**CELE_F48E8.3 – fumarate reductase (NADH), Caenorhabditis elegans**

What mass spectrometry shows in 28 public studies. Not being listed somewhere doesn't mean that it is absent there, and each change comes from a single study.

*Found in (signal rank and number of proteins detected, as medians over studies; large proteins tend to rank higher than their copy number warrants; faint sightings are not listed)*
young adult	rank 820 of 5200 (2 studies, 660 to 980)
whole organism	rank 840 of 3800 (7 studies, 400 to 1200)
whole worm	rank 540 of 1400 (1 study)
dauer larva	rank 830 of 3100 (1 study)
whole animal	rank 1100 of 4700 (4 studies, 680 to 1500)
larva	rank 970 of 3300 (1 study)
adult worm	rank 830 of 2100 (1 study)
embryo	rank 820 of 1900 (1 study)
whole body	rank 1100 of 3300 (8 studies, middle half 710 to 1300)
L4 larva	rank 990 of 1700 (1 study)
gonad	rank 1400 of 2500 (1 study)
intestine	rank 1300 of 2100 (1 study)

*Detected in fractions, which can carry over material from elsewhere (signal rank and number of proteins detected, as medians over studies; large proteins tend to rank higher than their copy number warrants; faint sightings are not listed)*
whole-animal lysate, soluble fraction	rank 350 of 4000 (1 study)
whole animal, insoluble fraction	rank 740 of 3900 (1 study)

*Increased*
adult day 5 vs adult day 1 — single whole adult Caenorhabditis elegans worms — 1.8× (n=11)
day 5 vs day 1 of adulthood, wild type — whole adult C. elegans worms — 3.1× (n=4)

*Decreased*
day 6 vs day 0, wild type — insoluble protein aggregates from Caenorhabditis elegans — 1.6× (n=3)